## Anti-GFP pull-downs of plastid GAPCP1-GFP versus free GFP from Arabidopsis thaliana seedlings

GAPCP1 is a plastid-localized glycolytic glyceraldehyde-3-phosphate dehydrogenase. Arabidopsis seedlings overexpressing a GAPCP1-GFP fusion were grown in liquid culture at room temperature in the light. Under these conditions the fusion forms dot-like foci in plastids. A granule-enriched lysate was prepared by differential centrifugation and purified with anti-GFP beads, and seedlings expressing free GFP served as the background control; the GAPCP1-GFP foci were used as a comparison for heat-induced plastid stress granules.

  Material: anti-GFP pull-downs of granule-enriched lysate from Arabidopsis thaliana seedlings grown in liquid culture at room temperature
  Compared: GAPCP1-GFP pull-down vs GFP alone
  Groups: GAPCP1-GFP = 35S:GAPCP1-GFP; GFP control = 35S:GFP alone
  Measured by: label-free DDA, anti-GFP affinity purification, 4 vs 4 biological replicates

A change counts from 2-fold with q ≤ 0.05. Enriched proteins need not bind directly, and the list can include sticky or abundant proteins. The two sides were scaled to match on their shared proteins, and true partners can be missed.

Of 830 proteins compared, 45 were enriched.

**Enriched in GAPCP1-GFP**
  GAPCP1 Glyceraldehyde-3-phosphate dehydrogenase GAPCP1, chloroplastic: 700-fold, 4/4 agree
  GLT1 Glutamate synthase 1 [NADH], chloroplastic: 6.8-fold, 4/4 agree
  rps3 Small ribosomal subunit protein uS3c: 4.3-fold, 4/4 agree
  THI1 Thiamine thiazole synthase, chloroplastic: 4-fold, 4/4 agree
  FBA3 Fructose-bisphosphate aldolase 3, chloroplastic: 3.3-fold, 4/4 agree
  SAM2 S-adenosylmethionine synthase 2: 3-fold, 4/4 agree
  E1-BETA-2/PDH-E1 BETA Pyruvate dehydrogenase E1 component subunit beta-3, chloroplastic: 3-fold, 4/4 agree
  CP29B RNA-binding protein CP29B, chloroplastic: 2.9-fold, 4/4 agree
  TOC75-3 Protein TOC75-3, chloroplastic: 2.7-fold, 4/4 agree
  clpP1 Chloroplastic ATP-dependent Clp protease proteolytic subunit 1: 2.6-fold, 4/4 agree
  PGM2 Probable 2,3-bisphosphoglycerate-independent phosphoglycerate mutase 2: 2.6-fold, 4/4 agree
  NAD7 NADH dehydrogenase [ubiquinone] iron-sulfur protein 2: 2.4-fold, 4/4 agree
  AT1G56110 NOP56-like pre RNA processing ribonucleoprotein: 2.3-fold, 4/4 agree
  HSP70-10 Heat shock 70 kDa protein 10, mitochondrial: 2.3-fold, 4/4 agree
  CHLH Magnesium-chelatase subunit ChlH, chloroplastic: 2.2-fold, 4/4 agree
  rpl14 Large ribosomal subunit protein uL14c: 2.2-fold, 4/4 agree
  AHA11/AHA4 ATPase 11, plasma membrane-type: 2.1-fold, 4/4 agree
  RPS17B/RPS17C/RPS17A Small ribosomal subunit protein eS17y: 2.1-fold, 4/4 agree
  PAP8 Probable plastid-lipid-associated protein 8, chloroplastic: 2.1-fold, 4/4 agree
  rps5 Small ribosomal subunit protein uS5c: 2.1-fold, 4/4 agree
  HCF244 Protein HIGH CHLOROPHYLL FLUORESCENCE PHENOTYPE 244, chloroplastic: 2.1-fold, 4/4 agree
  ATPD ATP synthase subunit delta, chloroplastic: 2.1-fold, 4/4 agree

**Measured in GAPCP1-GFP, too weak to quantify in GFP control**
  At3g08740 elongation factor P (EF-P) family protein: 4/4 replicates
  TIC40 Protein TIC 40, chloroplastic: 4/4 replicates
  SIR Assimilatory sulfite reductase (ferredoxin), chloroplastic: 4/4 replicates
  MAM1 Methylthioalkylmalate synthase 1, chloroplastic: 4/4 replicates
  RPL36C Large ribosomal subunit protein eL36x: 4/4 replicates
  FER1 Ferritin-1, chloroplastic: 4/4 replicates
  rpoA DNA-directed RNA polymerase subunit alpha: 4/4 replicates
  CDSP32 Thioredoxin-like protein CDSP32, chloroplastic: 4/4 replicates
  HP30-1 Chloroplastic import inner membrane translocase subunit HP30-1: 4/4 replicates
  RABA1D/RABA1F/RABA1G Ras-related protein RABA1d: 4/4 replicates
  HP30-2 Chloroplastic import inner membrane translocase subunit HP30-2: 4/4 replicates
  RPL21 Large ribosomal subunit protein bL21c: 4/4 replicates
  PDH-E1 ALPHA Pyruvate dehydrogenase E1 component subunit alpha-3, chloroplastic: 4/4 replicates
  FAB2 Stearoyl-[acyl-carrier-protein] 9-desaturase 7, chloroplastic: 4/4 replicates
  IPMS1 2-isopropylmalate synthase 1, chloroplastic: 4/4 replicates
  TIC55 Protein TIC 55, chloroplastic: 4/4 replicates
  BCAT3 Branched-chain-amino-acid aminotransferase 3, chloroplastic: 4/4 replicates
  MOD1 Enoyl-[acyl-carrier-protein] reductase [NADH], chloroplastic: 4/4 replicates
  DVR Divinyl chlorophyllide a 8-vinyl-reductase, chloroplastic: 4/4 replicates
  AT2S4 2S seed storage protein 4: 4/4 replicates
  ALS Acetolactate synthase, chloroplastic: 4/4 replicates
  rpl22 Large ribosomal subunit protein uL22c: 4/4 replicates
  CP29A 29 kDa ribonucleoprotein, chloroplastic: 4/4 replicates

Besides the bait, the enriched proteins are largely plastidial: chloroplast ribosomal proteins (uS3c, uL14c, uS5c, bL21c), components of the protein import machinery (TOC75-3, TIC40, HP30), and chlorophyll biosynthesis enzymes (CHLH, DVR). A few mitochondrial and plasma membrane proteins, such as HSP70-10, NAD7 and AHA11, are also enriched. These are more likely carryover from the crude lysate than true partners of a plastid condensate.